== Testis-expressed protein 13C (TEX13C), Homo sapiens [A0A0J9YWL9] ==

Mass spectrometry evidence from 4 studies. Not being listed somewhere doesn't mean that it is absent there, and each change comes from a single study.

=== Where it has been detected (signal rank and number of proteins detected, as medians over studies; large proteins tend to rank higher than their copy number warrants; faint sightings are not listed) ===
- temporal artery [#2700 of 4200 (1 study)]
- AGS cells [#3300 of 5200 (2 studies, 3000 to 3600)]
- DAOY cells [#4600 of 7000 (1 study)]